# Caenorhabditis elegans CELE_Y110A7A.15 (Similarity)

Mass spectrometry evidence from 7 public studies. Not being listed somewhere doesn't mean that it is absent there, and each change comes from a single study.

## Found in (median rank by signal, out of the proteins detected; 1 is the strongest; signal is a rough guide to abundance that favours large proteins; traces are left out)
young adult; #2800 of 5400 (1 study)
whole animal; #3000 of 5000 (3 studies, 2700 to 4200)

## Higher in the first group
single whole adult Caenorhabditis elegans worms; adult day 10 vs adult day 1: 1.9× (n=10)
single whole adult Caenorhabditis elegans worms; adult day 10 vs adult day 5: 2.5× (n=10)

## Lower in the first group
insoluble protein aggregates from Caenorhabditis elegans; day 6 vs day 0, wild type: 2.4× (n=3)

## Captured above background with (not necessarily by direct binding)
TurboID proximity-labelling pull-downs from adult Caenorhabditis elegans; TurboID::PRG-1 pull-down vs TurboID::PIE-1 3'UTR control: 3.6× (n=3)
TurboID proximity-labelling pull-downs from adult Caenorhabditis elegans; TurboID::NPP-14 pull-down vs TurboID::PIE-1 3'UTR control: 5.3× (n=3)